# Arabidopsis thaliana Bifunctional inhibitor/lipid-transfer protein/seed storage 2S albumin superfamily protein (At5g38160)

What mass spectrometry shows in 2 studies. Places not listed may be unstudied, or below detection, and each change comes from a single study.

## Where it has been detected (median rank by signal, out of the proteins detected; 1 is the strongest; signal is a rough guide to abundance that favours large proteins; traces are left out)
• dry seed [rank 120 of 2800 (1 study)]

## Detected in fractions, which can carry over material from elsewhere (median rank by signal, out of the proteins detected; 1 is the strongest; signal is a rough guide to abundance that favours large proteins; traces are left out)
• seed, heat-stable proteome [rank 44 of 250 (1 study)]
• germinating seed, heat-stable proteome [rank 86 of 490 (1 study)]